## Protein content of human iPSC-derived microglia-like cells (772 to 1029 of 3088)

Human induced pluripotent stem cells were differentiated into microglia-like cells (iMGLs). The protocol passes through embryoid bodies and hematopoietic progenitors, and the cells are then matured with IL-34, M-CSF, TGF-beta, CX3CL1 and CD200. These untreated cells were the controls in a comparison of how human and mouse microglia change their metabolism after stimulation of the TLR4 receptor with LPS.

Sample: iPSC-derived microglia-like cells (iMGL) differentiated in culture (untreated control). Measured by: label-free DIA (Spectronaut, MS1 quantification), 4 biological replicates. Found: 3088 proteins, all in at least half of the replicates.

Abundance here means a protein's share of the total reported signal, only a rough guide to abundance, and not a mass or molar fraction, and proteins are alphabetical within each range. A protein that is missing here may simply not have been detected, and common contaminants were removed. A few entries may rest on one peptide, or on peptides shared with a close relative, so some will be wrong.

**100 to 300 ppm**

| gene name | description |
| --- | --- |
| AARS1 | Alanine--tRNA ligase, cytoplasmic |
| ABCB7 | Iron-sulfur clusters transporter ABCB7, mitochondrial |
| ABHD10 | Palmitoyl-protein thioesterase ABHD10, mitochondrial |
| ABI1 | Abl interactor 1 |
| ABR | Active breakpoint cluster region-related protein |
| ABRACL | Costars family protein ABRACL |
| ACAA1 | 3-ketoacyl-CoA thiolase, peroxisomal |
| ACADVL | Very long-chain specific acyl-CoA dehydrogenase, mitochondrial |
| ACO1 | Cytoplasmic aconitate hydratase |
| ACP1 | Low molecular weight phosphotyrosine protein phosphatase |
| ACTBL2 | Beta-actin-like protein 2 |
| ADA2 | Adenosine deaminase 2 |
| ADAM10 | Disintegrin and metalloproteinase domain-containing protein 10 |
| ADPGK | ADP-dependent glucokinase |
| AFG3L2 | Mitochondrial inner membrane m-AAA protease component AFG3L2 |
| AHCYL1 | S-adenosylhomocysteine hydrolase-like protein 1 |
| AK3 | GTP:AMP phosphotransferase AK3, mitochondrial |
| ALDH7A1 | Alpha-aminoadipic semialdehyde dehydrogenase |
| ANKFY1 | Rabankyrin-5 |
| ANP32A | Acidic leucine-rich nuclear phosphoprotein 32 family member A |
| APBB1IP | Amyloid beta A4 precursor protein-binding family B member 1-interacting protein |
| APIP | Methylthioribulose-1-phosphate dehydratase |
| ARAP1 | Arf-GAP with Rho-GAP domain, ANK repeat and PH domain-containing protein 1 |
| ARHGAP18 | Rho GTPase-activating protein 18 |
| ARRB1 | Beta-arrestin-1 |
| ARSB | Arylsulfatase B |
| ASPH | Aspartyl/asparaginyl beta-hydroxylase |
| ATAD3A | ATPase family AAA domain-containing protein 3A |
| ATL3 | Atlastin-3 |
| ATP2B1 | Plasma membrane calcium-transporting ATPase 1 |
| ATP5MJ | ATP synthase F(0) complex subunit j, mitochondrial |
| ATP6V1H | V-type proton ATPase subunit H |
| BSG | Basigin |
| BTK | Tyrosine-protein kinase BTK |
| BZW1 | eIF5-mimic protein 2 |
| C5AR1 | C5a anaphylatoxin chemotactic receptor 1 |
| CA2 | Carbonic anhydrase 2 |
| CAB39 | Calcium-binding protein 39 |
| CCDC22 | Coiled-coil domain-containing protein 22 |
| CCS | Copper chaperone for superoxide dismutase |
| CD63 | CD63 antigen |
| CLPB | Mitochondrial disaggregase |
| CLPP | ATP-dependent Clp protease proteolytic subunit, mitochondrial |
| CLTA | Clathrin light chain A |
| CMTM3 | CKLF-like MARVEL transmembrane domain-containing protein 3 |
| CNP | 2',3'-cyclic-nucleotide 3'-phosphodiesterase |
| COPE | Coatomer subunit epsilon |
| COPG1 | Coatomer subunit gamma-1 |
| COQ8A | Atypical kinase COQ8A, mitochondrial |
| CPNE8 | Copine-8 |
| CPPED1 | Serine/threonine-protein phosphatase CPPED1 |
| CRYL1 | Lambda-crystallin homolog |
| CSRP1 | Cysteine and glycine-rich protein 1 |
| DCTN1 | Dynactin subunit 1 |
| DCUN1D1 | DCN1-like protein 1 |
| DDB1 | DNA damage-binding protein 1 |
| DHCR7 | 7-dehydrocholesterol reductase |
| DHRS4 | Dehydrogenase/reductase SDR family member 4 |
| DHX15 | ATP-dependent RNA helicase DHX15 |
| DLAT | Dihydrolipoyllysine-residue acetyltransferase component of pyruvate dehydrogenase complex, mitochondrial |
| DNAJC13 | DnaJ homolog subfamily C member 13 |
| DNM1L | Dynamin-1-like protein |
| DSTN | Destrin |
| DUSP23 | Dual specificity protein phosphatase 23 |
| DYNC1LI1 | Cytoplasmic dynein 1 light intermediate chain 1 |
| ECHDC1 | Ethylmalonyl-CoA decarboxylase |
| EEA1 | Early endosome antigen 1 |
| EIF1AY/EIF1AX | Eukaryotic translation initiation factor 1A, Y-chromosomal |
| EIF2S2 | Eukaryotic translation initiation factor 2 subunit 2 |
| EIF2S3 | Eukaryotic translation initiation factor 2 subunit 3 |
| EIF3A | Eukaryotic translation initiation factor 3 subunit A |
| EIF3C | Eukaryotic translation initiation factor 3 subunit C |
| EIF3J | Eukaryotic translation initiation factor 3 subunit J |
| EIF3L | Eukaryotic translation initiation factor 3 subunit L |
| EIF4G1 | Eukaryotic translation initiation factor 4 gamma 1 |
| EIF5 | Eukaryotic translation initiation factor 5 |
| ELMO1 | Engulfment and cell motility protein 1 |
| EMP3 | Epithelial membrane protein 3 |
| EPS15 | Epidermal growth factor receptor substrate 15 |
| ERH | Enhancer of rudimentary homolog |
| EZR | Ezrin |
| FABP3 | Fatty acid-binding protein, heart |
| FCGRT | IgG receptor FcRn large subunit p51 |
| FLOT2 | Flotillin-2 |
| FOLR2 | Folate receptor beta |
| FUBP1 | Far upstream element-binding protein 1 |
| GART | Trifunctional purine biosynthetic protein adenosine-3 |
| GBE1 | 1,4-alpha-glucan-branching enzyme |
| GSS | Glutathione synthetase |
| HARS1 | Histidine--tRNA ligase, cytoplasmic |
| HEBP1 | Heme-binding protein 1 |
| HINT1 | Adenosine 5'-monophosphoramidase HINT1 |
| HK3 | Hexokinase-3 |
| HLA-A | HLA class I histocompatibility antigen, A alpha chain |
| HLA-B | HLA class I histocompatibility antigen, B alpha chain |
| HMGB1 | High mobility group protein B1 |
| HNMT | Histamine N-methyltransferase |
| HNRNPDL | Heterogeneous nuclear ribonucleoprotein D-like |
| HNRNPH2 | Heterogeneous nuclear ribonucleoprotein H2 |
| HNRNPL | Heterogeneous nuclear ribonucleoprotein L |
| HNRNPUL2 | Heterogeneous nuclear ribonucleoprotein U-like protein 2 |
| HSD17B11 | Estradiol 17-beta-dehydrogenase 11 |
| HSD17B12 | Very-long-chain 3-oxoacyl-CoA reductase |
| HSD17B14 | L-fucose dehydrogenase |
| HSP90AA4P | Putative heat shock protein HSP 90-alpha A4 |
| HYOU1 | Hypoxia up-regulated protein 1 |
| IGF2BP1 | Insulin-like growth factor 2 mRNA-binding protein 1 |
| IL1A | Interleukin-1 alpha |
| ILF2 | Interleukin enhancer-binding factor 2 |
| ILK | Scaffold protein ILK |
| INPP5D | Phosphatidylinositol 3,4,5-trisphosphate 5-phosphatase 1 |
| IPO5 | Importin-5 |
| IRF5 | Interferon regulatory factor 5 |
| ISG15 | Ubiquitin-like protein ISG15 |
| IST1 | IST1 homolog |
| ITGB1 | Integrin beta-1 |
| LAMTOR2 | Ragulator complex protein LAMTOR2 |
| LETM1 | Mitochondrial proton/calcium exchanger protein |
| LIMS1 | LIM and senescent cell antigen-like-containing domain protein 1 |
| LIPA | Lysosomal acid lipase/cholesteryl ester hydrolase |
| LMAN2 | Vesicular integral-membrane protein VIP36 |
| LMNB2 | Lamin-B2 |
| LONP1 | Lon protease homolog, mitochondrial |
| LRPAP1 | Alpha-2-macroglobulin receptor-associated protein |
| LRPPRC | Leucine-rich PPR motif-containing protein, mitochondrial |
| MANBA | Beta-mannosidase |
| MAP2K1 | Dual specificity mitogen-activated protein kinase kinase 1 |
| MAPK3 | Mitogen-activated protein kinase 3 |
| MESD | LRP chaperone MESD |
| MFSD1 | Lysosomal dipeptide transporter MFSD1 |
| MOB1A | MOB kinase activator 1A |
| MRPL46 | Large ribosomal subunit protein mL46 |
| MSRA | Mitochondrial peptide methionine sulfoxide reductase |
| MT-CYB | Cytochrome b |
| MTCH1 | Mitochondrial carrier homolog 1 |
| MTPN | Myotrophin |
| MVP | Major vault protein |
| MX1 | Interferon-induced GTP-binding protein Mx1 |
| MYL12B/MYL12A | Myosin regulatory light chain 12B |
| NAPRT | Nicotinate phosphoribosyltransferase |
| NCSTN | Nicastrin |
| NDRG2 | Protein NDRG2 |
| NDUFB10 | NADH dehydrogenase [ubiquinone] 1 beta subcomplex subunit 10 |
| NDUFB4 | NADH dehydrogenase [ubiquinone] 1 beta subcomplex subunit 4 |
| NDUFS1 | NADH-ubiquinone oxidoreductase 75 kDa subunit, mitochondrial |
| NDUFS3 | NADH dehydrogenase [ubiquinone] iron-sulfur protein 3, mitochondrial |
| NDUFS7 | NADH dehydrogenase [ubiquinone] iron-sulfur protein 7, mitochondrial |
| NDUFV1 | NADH dehydrogenase [ubiquinone] flavoprotein 1, mitochondrial |
| NECAP2 | Adaptin ear-binding coat-associated protein 2 |
| NIBAN1 | Protein Niban 1 |
| NIPSNAP2 | Protein NipSnap homolog 2 |
| NIPSNAP3A | Protein NipSnap homolog 3A |
| NIT2 | Omega-amidase NIT2 |
| NLN | Neurolysin, mitochondrial |
| NMES1 | Normal mucosa of esophagus-specific gene 1 protein |
| NPM1 | Nucleophosmin |
| OAS1 | 2'-5'-oligoadenylate synthase 1 |
| OLA1 | Obg-like ATPase 1 |
| OPTN | Optineurin |
| OSBP | Oxysterol-binding protein 1 |
| OXSR1 | Serine/threonine-protein kinase OSR1 |
| PACS1 | Phosphofurin acidic cluster sorting protein 1 |
| PAFAH1B1 | Platelet-activating factor acetylhydrolase IB subunit beta |
| PAICS | Bifunctional phosphoribosylaminoimidazole carboxylase/phosphoribosylaminoimidazole succinocarboxamide synthetase |
| PDCD6 | Programmed cell death protein 6 |
| PFKP | ATP-dependent 6-phosphofructokinase, platelet type |
| PLBD1 | Phospholipase B-like 1 |
| PLCB2 | 1-phosphatidylinositol 4,5-bisphosphate phosphodiesterase beta-2 |
| PPCS | Phosphopantothenate--cysteine ligase |
| PPP6C | Serine/threonine-protein phosphatase 6 catalytic subunit |
| PRCP | Lysosomal Pro-X carboxypeptidase |
| PRKDC | DNA-dependent protein kinase catalytic subunit |
| PRPS2 | Ribose-phosphate pyrophosphokinase 2 |
| PSAP | Prosaposin |
| PSMA2 | Proteasome subunit alpha type-2 |
| PSMB4 | Proteasome subunit beta type-4 |
| PSMB5 | Proteasome subunit beta type-5 |
| PSMB7 | Proteasome subunit beta type-7 |
| PSMC3 | 26S proteasome regulatory subunit 6A |
| PSMC5 | 26S proteasome regulatory subunit 8 |
| PSMD1 | 26S proteasome non-ATPase regulatory subunit 1 |
| PSMD10 | 26S proteasome non-ATPase regulatory subunit 10 |
| PSMD12 | 26S proteasome non-ATPase regulatory subunit 12 |
| PSMD14 | 26S proteasome non-ATPase regulatory subunit 14 |
| PTPN1 | Tyrosine-protein phosphatase non-receptor type 1 |
| QDPR | Dihydropteridine reductase |
| QKI | KH domain-containing RNA-binding protein QKI |
| RAB18 | Ras-related protein Rab-18 |
| RAB31 | Ras-related protein Rab-31 |
| RAB9A | Ras-related protein Rab-9A |
| RAD23B | UV excision repair protein RAD23 homolog B |
| RALA | Ras-related protein Ral-A |
| RARS1 | Arginine--tRNA ligase, cytoplasmic |
| RCC2 | Protein RCC2 |
| RNF213 | E3 ubiquitin-protein ligase RNF213 |
| RO60 | RNA-binding protein RO60 |
| RPL12 | Large ribosomal subunit protein uL11 |
| RPL21 | Large ribosomal subunit protein eL21 |
| RPL26/RPL26L1 | Large ribosomal subunit protein uL24 |
| RPL34 | Large ribosomal subunit protein eL34 |
| RPL35A | Large ribosomal subunit protein eL33 |
| RPS14 | Small ribosomal subunit protein uS11 |
| RPS24 | Small ribosomal subunit protein eS24 |
| RPS27L | Ribosomal protein eS27-like |
| RPS6KA3 | Ribosomal protein S6 kinase alpha-3 |
| RPS7 | Small ribosomal subunit protein eS7 |
| RRAGA | Ras-related GTP-binding protein A |
| RRAGC | Ras-related GTP-binding protein C |
| RRBP1 | Ribosome-binding protein 1 |
| RTCA | RNA 3'-terminal phosphate cyclase |
| SAMM50 | Sorting and assembly machinery component 50 homolog |
| SARS1 | Serine--tRNA ligase, cytoplasmic |
| SCAMP4 | Secretory carrier-associated membrane protein 4 |
| SDHA | Succinate dehydrogenase [ubiquinone] flavoprotein subunit, mitochondrial |
| SEPTIN11 | Septin-11 |
| SEPTIN6 | Septin-6 |
| SLC25A1 | Tricarboxylate transport protein, mitochondrial |
| SLC25A19 | Mitochondrial thiamine pyrophosphate carrier |
| SLC25A4 | ADP/ATP translocase 1 |
| SNRPD1 | Small nuclear ribonucleoprotein Sm D1 |
| SNX1 | Sorting nexin-1 |
| SNX27 | Sorting nexin-27 |
| SPMAP2L | Sperm microtubule associated protein 2-like |
| SPP1 | Osteopontin |
| SRSF7 | Serine/arginine-rich splicing factor 7 |
| STT3A | Dolichyl-diphosphooligosaccharide--protein glycosyltransferase subunit STT3A |
| SUCLG1 | Succinate--CoA ligase [ADP/GDP-forming] subunit alpha, mitochondrial |
| SURF4 | Surfeit locus protein 4 |
| SYPL1 | Synaptophysin-like protein 1 |
| TBCA | Tubulin-specific chaperone A |
| TECR | Very-long-chain enoyl-CoA reductase |
| TMED7 | Transmembrane emp24 domain-containing protein 7 |
| TMEM167A | Protein kish-A |
| TMEM256 | Transmembrane protein 256 |
| TMEM33 | Transmembrane protein 33 |
| TMPO | Lamina-associated polypeptide 2, isoforms beta/gamma |
| TNPO1 | Transportin-1 |
| TOLLIP | Toll-interacting protein |
| TOMM40 | Mitochondrial import receptor subunit TOM40 homolog |
| TRA2B | Transformer-2 protein homolog beta |
| TRIM21 | E3 ubiquitin-protein ligase TRIM21 |
| TRIM25 | E3 ubiquitin/ISG15 ligase TRIM25 |
| TUBB2A | Tubulin beta-2A chain |
| TUT4 | Terminal uridylyltransferase 4 |
| TWF1 | Twinfilin-1 |
| TXNDC17 | Thioredoxin domain-containing protein 17 |
| UBA6 | Ubiquitin-like modifier-activating enzyme 6 |
| UBE2D1 | Ubiquitin-conjugating enzyme E2 D1 |
| UBE2L3 | Ubiquitin-conjugating enzyme E2 L3 |
| UFC1 | Ubiquitin-fold modifier-conjugating enzyme 1 |
| USP5 | Ubiquitin carboxyl-terminal hydrolase 5 |
| VAPA | Vesicle-associated membrane protein-associated protein A |
| VKORC1 | Vitamin K epoxide reductase complex subunit 1 |
| VPS4B | Vacuolar protein sorting-associated protein 4B |
| WASF2 | Actin-binding protein WASF2 |
| WASHC5 | WASH complex subunit 5 |
| WIPF1 | WAS/WASL-interacting protein family member 1 |
| YWHAG | 14-3-3 protein gamma |